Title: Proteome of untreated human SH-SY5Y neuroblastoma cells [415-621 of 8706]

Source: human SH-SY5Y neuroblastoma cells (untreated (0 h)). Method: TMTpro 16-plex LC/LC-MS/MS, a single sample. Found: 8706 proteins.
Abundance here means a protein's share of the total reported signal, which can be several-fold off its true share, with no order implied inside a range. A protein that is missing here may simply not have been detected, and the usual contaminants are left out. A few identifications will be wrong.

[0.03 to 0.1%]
  ACIN1, Apoptotic chromatin condensation inducer in the nucleus
  ACOT7, Cytosolic acyl coenzyme A thioester hydrolase
  ACSL3, Fatty acid CoA ligase Acsl3
  ACTN4, Alpha-actinin-4
  AFG2A, ATPase family gene 2 protein homolog A
  AHSA1, Activator of 90 kDa heat shock protein ATPase homolog 1
  AK2, Adenylate kinase 2, mitochondrial
  ALDH18A1, Delta-1-pyrroline-5-carboxylate synthase
  ARPC2, Actin-related protein 2/3 complex subunit 2
  ATAD3A, ATPase family AAA domain-containing protein 3A
  ATAD3B, ATPase family AAA domain-containing protein 3B
  ATP2A2, Sarcoplasmic/endoplasmic reticulum calcium ATPase 2
  ATP6V1A, V-type proton ATPase catalytic subunit A
  ATP6V1B2, V-type proton ATPase subunit B, brain isoform
  ATRX, Transcriptional regulator ATRX
  B3KPS6, Tyrosine-protein kinase
  B3KT18, Glutamate dehydrogenase
  B4DHX4, Rab GDP dissociation inhibitor
  B4DM78, cDNA FLJ58199, highly similar to Fragile X mental retardation syndrome-related protein 1
  B4DNA3, Adenylyl cyclase-associated protein
  B4DVJ0, Glucose-6-phosphate isomerase
  B4DVK5, DNA helicase
  BCAT1, Branched-chain-amino-acid aminotransferase, cytosolic
  BLVRA, Biliverdin reductase A
  BTF3, Transcription factor BTF3
  CALM2, Calmodulin-2
  CALU, Calumenin
  CAND1, Cullin-associated NEDD8-dissociated protein 1
  CANX, Calnexin
  CAPRIN1, Caprin-1
  CCT6A, T-complex protein 1 subunit zeta
  CDC5L, Cell division cycle 5-like protein
  CEP170, Centrosomal protein of 170 kDa
  CKAP4, Cytoskeleton-associated protein 4
  CKB, Creatine kinase B-type
  CLTA, Clathrin light chain A
  CRMP1, Dihydropyrimidinase-related protein 1
  CSE1L, Exportin-2
  DDX21, Nucleolar RNA helicase 2
  DDX3X, ATP-dependent RNA helicase DDX3X
  DKFZp781L0540, Uncharacterized protein DKFZp781L0540
  DLD, Dihydrolipoyl dehydrogenase, mitochondrial
  DNAJA2, DnaJ homolog subfamily A member 2
  DNAJC8, DnaJ homolog subfamily C member 8
  DPYSL3, Dihydropyrimidinase-related protein 3
  DSTYK, Dual serine/threonine and tyrosine protein kinase
  EEF1D, Elongation factor 1-delta
  EIF3A, Eukaryotic translation initiation factor 3 subunit A
  EIF3C, Eukaryotic translation initiation factor 3 subunit C
  EIF3E, Eukaryotic translation initiation factor 3 subunit E
  ENO2, Gamma-enolase
  FAU, Ubiquitin-like FUBI-ribosomal protein eS30 fusion protein
  FXR1, RNA-binding protein FXR1
  GDI1, Rab GDP dissociation inhibitor alpha
  GLUD1, Glutamate dehydrogenase 1, mitochondrial
  GNAO1, Guanine nucleotide-binding protein G(o) subunit alpha
  GPI, Glucose-6-phosphate isomerase
  GTF2I, General transcription factor II-I
  HADHB, Trifunctional enzyme subunit beta, mitochondrial
  HARS1, Histidine--tRNA ligase, cytoplasmic
  HDGFL2, Hepatoma-derived growth factor-related protein 2
  HK1, Hexokinase-1
  HNRNPF, Heterogeneous nuclear ribonucleoprotein F
  HNRNPH1, Heterogeneous nuclear ribonucleoprotein H
  HNRNPH3, Heterogeneous nuclear ribonucleoprotein H3
  HSPH1, Heat shock protein 105 kDa
  IDH1, Isocitrate dehydrogenase [NADP] cytoplasmic
  IGF2BP1, Insulin-like growth factor 2 mRNA-binding protein 1
  ILF2, Interleukin enhancer-binding factor 2
  IMPDH2, Inosine-5'-monophosphate dehydrogenase 2
  IPO9, Importin-9
  IRGQ, Immunity-related GTPase family Q protein
  ITGB1, Integrin beta-1
  LARS1, Leucine--tRNA ligase, cytoplasmic
  LETM1, Mitochondrial proton/calcium exchanger protein
  LMNA, Prelamin-A/C
  LONP1, Lon protease homolog, mitochondrial
  LSM2, U6 snRNA-associated Sm-like protein LSm2
  M0QYT0, RRM domain-containing protein
  MAP1LC3A, Microtubule-associated protein 1 light chain 3 alpha
  MAP1LC3B2, Microtubule-associated protein 1 light chain 3 beta 2
  MARCKSL1, MARCKS-related protein
  MARS1, Methionine--tRNA ligase, cytoplasmic
  MAT2A, S-adenosylmethionine synthase isoform type-2
  MCM2, DNA replication licensing factor MCM2
  MDH1, Malate dehydrogenase, cytoplasmic
  MSH2, DNA mismatch repair protein Msh2
  MSN, Moesin
  MTA1, Metastasis-associated protein MTA1
  MYH14, Myosin-14
  NAMPT, Nicotinamide phosphoribosyltransferase
  NDUFA4, Cytochrome c oxidase subunit NDUFA4
  NEFM, Neurofilament medium polypeptide
  NNT, NAD(P) transhydrogenase, mitochondrial
  NOVA2, RNA-binding protein Nova-2
  NSUN2, RNA cytosine C(5)-methyltransferase NSUN2
  NUP210, Nuclear pore membrane glycoprotein 210
  PAFAH1B3, Platelet-activating factor acetylhydrolase IB subunit alpha1
  PAICS, Bifunctional phosphoribosylaminoimidazole carboxylase/phosphoribosylaminoimidazole succinocarboxamide synthetase
  PCMT1, Protein-L-isoaspartate(D-aspartate) O-methyltransferase
  PCNA, Proliferating cell nuclear antigen
  PDHB, Pyruvate dehydrogenase E1 component subunit beta, mitochondrial
  PDS5A, Sister chromatid cohesion protein PDS5 homolog A
  PDS5B, Sister chromatid cohesion protein PDS5 homolog B
  PHGDH, D-3-phosphoglycerate dehydrogenase
  PLOD3, Multifunctional procollagen lysine hydroxylase and glycosyltransferase LH3
  PPID, Peptidyl-prolyl cis-trans isomerase D
  PPIE, Peptidyl-prolyl cis-trans isomerase E
  PPIF, Peptidyl-prolyl cis-trans isomerase F, mitochondrial
  PPP1CC, Serine/threonine-protein phosphatase PP1-gamma catalytic subunit
  PRDX4, Peroxiredoxin-4
  PRPF40A, Pre-mRNA-processing factor 40 homolog A
  PRPF6, Pre-mRNA-processing factor 6
  PRPS1, Ribose-phosphate pyrophosphokinase 1
  PSAT1, Phosphoserine aminotransferase
  PSMA1, Proteasome subunit alpha type-1
  PSMC1, 26S proteasome regulatory subunit 4
  PSMC4, 26S proteasome regulatory subunit 6B
  PSMD13, 26S proteasome non-ATPase regulatory subunit 13
  PSMD2, 26S proteasome non-ATPase regulatory subunit 2
  PTGES3, Prostaglandin E synthase 3
  PUF60, Poly(U)-binding-splicing factor PUF60
  RALY, RNA-binding protein Raly
  RANBP2, E3 SUMO-protein ligase RanBP2
  RANBP2_109335999_3245aa
  RPL10, Large ribosomal subunit protein uL16
  RPL23A, Large ribosomal subunit protein uL23
  RPL31, Large ribosomal subunit protein eL31
  RPL34, Large ribosomal subunit protein eL34
  RPL35A, Large ribosomal subunit protein eL33
  RPL37, Large ribosomal subunit protein eL37
  RPL7A, Large ribosomal subunit protein eL8
  RPL9, Large ribosomal subunit protein uL6
  RPS14, Small ribosomal subunit protein uS11
  RPS24, Small ribosomal subunit protein eS24
  RPS4Y2, Small ribosomal subunit protein eS4, Y isoform 2
  RPS6, Small ribosomal subunit protein eS6
  RRP12, RRP12-like protein
  RSF1, Remodeling and spacing factor 1
  RTN1, Reticulon-1
  RUVBL1, RuvB-like 1
  SEC31A, Protein transport protein Sec31A
  SEPTIN9, Septin-9
  SF3A1, Splicing factor 3A subunit 1
  SF3B3, Splicing factor 3B subunit 3
  SLC25A13, Electrogenic aspartate/glutamate antiporter SLC25A13, mitochondrial
  SLC25A3, Solute carrier family 25 member 3
  SLIRP, SRA stem-loop-interacting RNA-binding protein, mitochondrial
  SMARCA1, SWI/SNF-related matrix-associated actin-dependent regulator of chromatin subfamily A member 1
  SMARCA4, SWI/SNF-related matrix-associated actin-dependent regulator of chromatin subfamily A member 4
  SMARCC1, SWI/SNF complex subunit SMARCC1
  SNRNP40, U5 small nuclear ribonucleoprotein 40 kDa protein
  SPTBN2, Spectrin beta chain, non-erythrocytic 2
  SRP14, Signal recognition particle 14 kDa protein
  SRRT, Serrate RNA effector molecule homolog
  SRSF10, Serine/arginine-rich splicing factor 10
  STIP1, Stress-induced-phosphoprotein 1
  SUB1, Activated RNA polymerase II transcriptional coactivator p15
  TCEA1, Transcription elongation factor A protein 1
  TCERG1, Transcription elongation regulator 1
  TCOF1, Treacle protein
  THRAP3, Thyroid hormone receptor-associated protein 3
  TLN1, Talin-1
  TMEM43, Transmembrane protein 43
  TMX1, Thioredoxin-related transmembrane protein 1
  TOP2A, DNA topoisomerase 2-alpha
  TPR, Nucleoprotein TPR
  TSN, Translin
  TXNDC5, Thioredoxin domain-containing protein 5
  UBE2I, SUMO-conjugating enzyme UBC9
  UBE2M, NEDD8-conjugating enzyme Ubc12
  UBE2M_59070068_290aa
  UBE2N, Ubiquitin-conjugating enzyme E2 N
  UBTF, Nucleolar transcription factor 1
  uc002gyy.3, Protein UBBP4
  UQCRB, Cytochrome b-c1 complex subunit 7
  VDAC3, Non-selective voltage-gated ion channel VDAC3

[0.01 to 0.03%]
  AARS1, Alanine--tRNA ligase, cytoplasmic
  ACO2, Aconitate hydratase, mitochondrial
  ALYREF, THO complex subunit 4
  BYSL, Bystin
  CBS, Cystathionine beta-synthase
  CHCHD3, MICOS complex subunit MIC19
  COPA, Coatomer subunit alpha
  CTBP2, C-terminal-binding protein 2
  CTTN, Src substrate cortactin
  DEK, Protein DEK
  DHX30, ATP-dependent RNA helicase DHX30
  EIF3H, Eukaryotic translation initiation factor 3 subunit H
  EIF3L, Eukaryotic translation initiation factor 3 subunit L
  ELOB, Elongin-B
  EML4, Echinoderm microtubule-associated protein-like 4
  FLOT1, Flotillin-1
  GMPS, GMP synthase [glutamine-hydrolyzing]
  GNB1, Guanine nucleotide-binding protein G(I)/G(S)/G(T) subunit beta-1
  GNB2, Guanine nucleotide-binding protein G(I)/G(S)/G(T) subunit beta-2
  HNRNPDL, Heterogeneous nuclear ribonucleoprotein D-like
  HNRNPUL2, Heterogeneous nuclear ribonucleoprotein U-like protein 2
  KPNA4, Importin subunit alpha-3
  MARCKS, Myristoylated alanine-rich C-kinase substrate
  MTCH2, Mitochondrial carrier homolog 2
  PCBP2, Poly(rC)-binding protein 2
  PGD, 6-phosphogluconate dehydrogenase, decarboxylating
  PSMD6, 26S proteasome non-ATPase regulatory subunit 6
  RPS4Y1, Small ribosomal subunit protein eS4, Y isoform 1
  RPS8, Small ribosomal subunit protein eS8
  SUCLA2, Succinate--CoA ligase [ADP-forming] subunit beta, mitochondrial